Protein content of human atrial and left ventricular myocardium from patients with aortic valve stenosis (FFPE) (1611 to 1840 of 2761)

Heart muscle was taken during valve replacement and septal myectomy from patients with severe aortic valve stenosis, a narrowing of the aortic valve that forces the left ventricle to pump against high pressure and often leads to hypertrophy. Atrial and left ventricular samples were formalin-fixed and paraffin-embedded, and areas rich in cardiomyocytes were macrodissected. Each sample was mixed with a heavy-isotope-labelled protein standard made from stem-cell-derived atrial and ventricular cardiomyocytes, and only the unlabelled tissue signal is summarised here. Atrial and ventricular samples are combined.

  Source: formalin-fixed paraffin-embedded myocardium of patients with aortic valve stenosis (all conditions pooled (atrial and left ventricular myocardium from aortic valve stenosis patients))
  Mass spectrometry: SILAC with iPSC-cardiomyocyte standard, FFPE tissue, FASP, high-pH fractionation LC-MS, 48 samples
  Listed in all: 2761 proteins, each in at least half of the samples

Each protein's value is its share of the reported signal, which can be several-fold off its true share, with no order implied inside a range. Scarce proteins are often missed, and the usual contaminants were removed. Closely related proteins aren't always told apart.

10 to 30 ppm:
AAAS (Aladin); ABCD3 (ATP-binding cassette sub-family D member 3); ABCE1 (ATP-binding cassette sub-family E member 1); ABHD11 (sn-1-specific diacylglycerol lipase ABHD11); ABR (Active breakpoint cluster region-related protein); ACAA1 (3-ketoacyl-CoA thiolase, peroxisomal); ACIN1 (Apoptotic chromatin condensation inducer 1); ADD2 (Beta-adducin); ADHFE1 (Hydroxyacid-oxoacid transhydrogenase, mitochondrial); ADK (Adenosine kinase); ADRM1 (Proteasomal ubiquitin receptor ADRM1); AGPS (Alkyldihydroxyacetonephosphate synthase, peroxisomal); AIMP1 (Aminoacyl tRNA synthase complex-interacting multifunctional protein 1); AKAP12 (A-kinase anchor protein 12); AMT (Aminomethyltransferase, mitochondrial); APOA4 (Apolipoprotein A-IV); APRT (Adenine phosphoribosyltransferase); ARCN1 (Coatomer subunit delta); ARF6 (ADP-ribosylation factor 6); ARL3 (ADP-ribosylation factor-like protein 3); ARL8B (ADP-ribosylation factor-like protein 8B); ARPC5 (Actin-related protein 2/3 complex subunit 5); ARVCF (Armadillo repeat gene deletes in velocardiofacial syndrome); ATP1A3 (Sodium/potassium-transporting ATPase subunit alpha-3); ATP6V1A (V-type proton ATPase catalytic subunit A).
BACC1 (BPTF-associated chromatin complex component 1); BAK1 (Bcl-2 homologous antagonist/killer); BCKDHB (2-oxoisovalerate dehydrogenase subunit beta, mitochondrial); BPHL (Serine hydrolase BPHL); BTF3 (Transcription factor BTF3); BZW2 (eIF5-mimic protein 1); C9 (Complement component C9); CASK (Peripheral plasma membrane protein CASK); CBX5 (Chromobox protein homolog 5); CCDC69 (Coiled-coil domain-containing protein 69); CDC5L (Cell division cycle 5-like protein); CDIPT (CDP-diacylglycerol--inositol 3-phosphatidyltransferase); CENPV (Centromere protein V); CLASP1 (CLIP-associating protein 1); CLCC1 (Chloride channel CLIC-like protein 1); CLIC5 (Chloride intracellular channel protein 5); CLYBL (Citramalyl-CoA lyase, mitochondrial); COLGALT1 (Procollagen galactosyltransferase 1); COX20 (Cytochrome c oxidase assembly protein COX20, mitochondrial); CRNKL1 (Crooked neck-like protein 1); CSNK2A1 (Casein kinase II subunit alpha); CTSA (Lysosomal protective protein); CUL5 (Cullin-5); DAPK3 (Death-associated protein kinase 3); DAZAP1 (DAZ-associated protein 1).
DBNL (Drebrin-like protein); DCTN4 (Dynactin subunit 4); DDX6 (Probable ATP-dependent RNA helicase DDX6); DHTKD1 (2-oxoadipate dehydrogenase complex component E1); DPP3 (Dipeptidyl peptidase 3); DTNA (Dystrobrevin alpha); EFNB3 (Ephrin-B3); EIF1AY (Eukaryotic translation initiation factor 1A, Y-chromosomal); EIF3K (Eukaryotic translation initiation factor 3 subunit K); EIF3M (Eukaryotic translation initiation factor 3 subunit M); EIF5B (Eukaryotic translation initiation factor 5B); ERGIC1 (Endoplasmic reticulum-Golgi intermediate compartment protein 1); ESYT2 (Extended synaptotagmin-2); FAM136A (Protein FAM136A); FKBP1A (Peptidyl-prolyl cis-trans isomerase FKBP1A); FLNB (Filamin-B); GART (Trifunctional purine biosynthetic protein adenosine-3); GFPT1 (Glutamine--fructose-6-phosphate aminotransferase [isomerizing] 1); GNG7 (Guanine nucleotide-binding protein G(I)/G(S)/G(O) subunit gamma-7); GNS (N-acetylglucosamine-6-sulfatase); GPAA1 (GPI-anchor transamidase component GPAA1); GPS1 (COP9 signalosome complex subunit 1); GRB2 (Growth factor receptor-bound protein 2); GRPEL1 (GrpE protein homolog 1, mitochondrial); GSTT1 (Glutathione S-transferase theta-1).
GTPBP1 (GTP-binding protein 1); HAGH (Hydroxyacylglutathione hydrolase, mitochondrial); HDHD3 (Haloacid dehalogenase-like hydrolase domain-containing protein 3); HMGA1 (High mobility group protein HMG-I/HMG-Y); HPRT1 (Hypoxanthine-guanine phosphoribosyltransferase); IBA57 (Iron-sulfur cluster assembly factor IBA57, mitochondrial); IGF2R (Cation-independent mannose-6-phosphate receptor); IPO7 (Importin-7); IPO9 (Importin-9); ITGA5 (Integrin alpha-5); ITGB6 (Integrin beta-6); KCTD12 (BTB/POZ domain-containing protein KCTD12); KLHL41 (Kelch-like protein 41); L2HGDH (L-2-hydroxyglutarate dehydrogenase, mitochondrial); LARS2 (Leucine--tRNA ligase, mitochondrial); LCLAT1 (Lysocardiolipin acyltransferase 1); LRRFIP1 (LRRFIP1 protein); LRRFIP2 (Leucine-rich repeat flightless-interacting protein 2); MAGT1 (Dolichyl-diphosphooligosaccharide--protein glycosyltransferase subunit MAGT1); MANF (Mesencephalic astrocyte-derived neurotrophic factor); MAP2K6 (Dual specificity mitogen-activated protein kinase kinase 6); MARCHF5 (E3 ubiquitin-protein ligase MARCHF5); MAVS (Mitochondrial antiviral-signaling protein); MDK (Midkine); METAP1 (Methionine aminopeptidase 1).
MICAL3 ([F-actin]-monooxygenase MICAL3); MMAB (Corrinoid adenosyltransferase MMAB); MRI1 (Methylthioribose-1-phosphate isomerase); MRPL1 (Large ribosomal subunit protein uL1m); MRPL37 (Large ribosomal subunit protein mL37); MRPL4 (Large ribosomal subunit protein uL4m); MRPL40 (Large ribosomal subunit protein mL40); MRPL41 (Large ribosomal subunit protein mL41); MRPL47 (Large ribosomal subunit protein uL29m); MRPL53 (Large ribosomal subunit protein mL53); MRPL55 (Large ribosomal subunit protein mL55); MRPL58 (Large ribosomal subunit protein mL62); MRPS14 (Small ribosomal subunit protein uS14m); MRPS23 (Small ribosomal subunit protein mS23); MRPS27 (Small ribosomal subunit protein mS27); MRPS28 (Small ribosomal subunit protein bS1m); MRPS35 (Small ribosomal subunit protein mS35); MRPS5 (Small ribosomal subunit protein uS5m); MRPS6 (Small ribosomal subunit protein bS6m); MSH2 (DNA mismatch repair protein Msh2); MSRB3 (Methionine-R-sulfoxide reductase B3); MTDH (Protein LYRIC); MTIF2 (Translation initiation factor IF-2, mitochondrial); MYADM (Myeloid-associated differentiation marker); MYDGF (Myeloid-derived growth factor).
NANS (N-acetylneuraminate-9-phosphate synthase); NAP1L1 (Nucleosome assembly protein 1-like 1); NAXD (ATP-dependent (S)-NAD(P)H-hydrate dehydratase); NCKAP1 (Nck-associated protein 1); ND5 (NADH-ubiquinone oxidoreductase chain 5); NFS1 (Cysteine desulfurase); NFU1 (NFU1 iron-sulfur cluster scaffold homolog, mitochondrial); NLRX1 (NLR family member X1); NPNT (Nephronectin); NQO2 (Ribosyldihydronicotinamide dehydrogenase [quinone]); NSDHL (Sterol-4-alpha-carboxylate 3-dehydrogenase, decarboxylating); NSF (Vesicle-fusing ATPase); NUP155 (Nuclear pore complex protein Nup155); PARVA (Alpha-parvin); PBDC1 (Protein PBDC1); PCYT1A/PCYT1B (Choline-phosphate cytidylyltransferase A); PDK2 ([Pyruvate dehydrogenase (acetyl-transferring)] kinase isozyme 2, mitochondrial); PDXK (Pyridoxal kinase); PFAS (Phosphoribosylformylglycinamidine synthase); PFDN4 (Prefoldin subunit 4); PGAM5 (Serine/threonine-protein phosphatase PGAM5, mitochondrial); PICALM (Phosphatidylinositol-binding clathrin assembly protein); PIGS (GPI-anchor transamidase component PIGS); PIN1 (Peptidyl-prolyl cis-trans isomerase NIMA-interacting 1); PLAA (Phospholipase A-2-activating protein).
PLEKHA5 (Pleckstrin homology domain-containing family A member 5); PMVK (Phosphomevalonate kinase); PNN (Pinin); PON2 (Serum paraoxonase/arylesterase 2); PPOX (Protoporphyrinogen oxidase); PPP1R7 (Protein phosphatase 1 regulatory subunit 7); PPP2R2A (Serine/threonine-protein phosphatase 2A 55 kDa regulatory subunit B alpha isoform); PREB (Guanine nucleotide-exchange factor SEC12); PRKAA1 (5'-AMP-activated protein kinase catalytic subunit alpha-1); PRPS1 (Ribose-phosphate pyrophosphokinase 1); PRPSAP2 (Phosphoribosyl pyrophosphate synthase-associated protein 2); PTMS (Parathymosin); RAB13 (Ras-related protein Rab-13); RAB5A (Ras-related protein Rab-5A); RAD23A (UV excision repair protein RAD23 homolog A); RAE1 (mRNA export factor RAE1); RBBP4 (Histone-binding protein RBBP4); RHEB (GTP-binding protein Rheb); RHOT2 (Mitochondrial Rho GTPase 2); RNF40 (E3 ubiquitin-protein ligase BRE1B); RNMT (mRNA cap guanine-N(7) methyltransferase); RPL37A (Large ribosomal subunit protein eL43); RPL38 (Large ribosomal subunit protein eL38); SARS1 (Serine--tRNA ligase, cytoplasmic); SCO1 (Protein SCO1 homolog, mitochondrial).
SCRIB (Protein scribble homolog); SEC23IP (SEC23-interacting protein); SEC24C (Protein transport protein Sec24C); SEC61B (Protein transport protein Sec61 subunit beta); SEC62 (Translocation protein SEC62); SEPTIN10 (Septin-10); SF3B4 (Splicing factor 3B subunit 4); SLC25A20 (Mitochondrial carnitine/acylcarnitine carrier protein); SLC4A7 (Sodium bicarbonate cotransporter 3); SMARCA1 (SWI/SNF-related matrix-associated actin-dependent regulator of chromatin subfamily A member 1); SNTB2 (Beta-2-syntrophin); SNX12 (Sorting nexin-12); SOD3 (Extracellular superoxide dismutase [Cu-Zn]); SPRYD4 (SPRY domain-containing protein 4); SRPRA (Signal recognition particle receptor subunit alpha); SRSF5 (Serine/arginine-rich splicing factor 5); STAM (Signal transducing adapter molecule 1); STT3B (Dolichyl-diphosphooligosaccharide--protein glycosyltransferase subunit STT3B); STX4 (Syntaxin-4); STX7 (Syntaxin-7); SURF4 (Surfeit locus protein 4); TBC1D4 (TBC1 domain family member 4); TCERG1 (Transcription elongation regulator 1); TECR (Very-long-chain enoyl-CoA reductase); TES (Testin).
TFG (Protein TFG); TIMM21 (Mitochondrial import inner membrane translocase subunit Tim21); TIMM29 (Mitochondrial import inner membrane translocase subunit Tim29); TIMM8B (Mitochondrial import inner membrane translocase subunit Tim8 B); TIMMDC1 (Complex I assembly factor TIMMDC1, mitochondrial); TIPRL (TIP41-like protein); TM7SF2 (Delta(14)-sterol reductase TM7SF2); TMED4 (Transmembrane emp24 domain-containing protein 4); TMX1 (Thioredoxin-related transmembrane protein 1); TOM1L2 (TOM1-like protein 2); TOMM22 (Mitochondrial import receptor subunit TOM22 homolog); TOMM34 (Mitochondrial import receptor subunit TOM34); TP53I3 (Quinone oxidoreductase PIG3); TRA2A (Transformer-2 protein homolog alpha); TRIM25 (E3 ubiquitin/ISG15 ligase TRIM25); TRMT10C (tRNA methyltransferase 10 homolog C); TSG101 (Tumor susceptibility gene 101 protein); TUBB4A (Tubulin beta-4A chain); TXNDC5 (Thioredoxin domain-containing protein 5); TXNL1 (Thioredoxin-like protein 1); UBE2L3 (Ubiquitin-conjugating enzyme E2 L3); UBE2V2 (Ubiquitin-conjugating enzyme E2 variant 2); UBE3A (Ubiquitin-protein ligase E3A); UBXN1 (UBX domain-containing protein 1); UFL1 (E3 UFM1-protein ligase 1).
UGDH (UDP-glucose 6-dehydrogenase); USP14 (Ubiquitin carboxyl-terminal hydrolase 14); USP47 (Ubiquitin carboxyl-terminal hydrolase 47); VPS28 (Vacuolar protein sorting-associated protein 28 homolog); WDR44 (WD repeat-containing protein 44).